Arabidopsis thaliana MES8 (Methylesterase 8) [O80475]

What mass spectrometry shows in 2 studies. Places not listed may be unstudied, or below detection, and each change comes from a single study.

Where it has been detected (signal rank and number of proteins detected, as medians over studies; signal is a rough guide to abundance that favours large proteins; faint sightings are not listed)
  seed: no. 1800 of 7800 (1 study)

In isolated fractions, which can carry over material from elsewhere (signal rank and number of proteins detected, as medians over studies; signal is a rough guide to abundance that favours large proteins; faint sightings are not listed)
  seed, monosomes: no. 1700 of 5900 (1 study)

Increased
  Cvi-0 vs Col-0, imbibed seeds, monosomal fraction, in seeds of Arabidopsis thaliana accession Cvi-0 vs seeds of Arabidopsis thaliana accession Col-0: 4× (n=3)
  Cvi-0 vs Col-0, imbibed seeds, polysomal fraction, in seeds of Arabidopsis thaliana accession Cvi-0 vs seeds of Arabidopsis thaliana accession Col-0: 3.6× (n=3)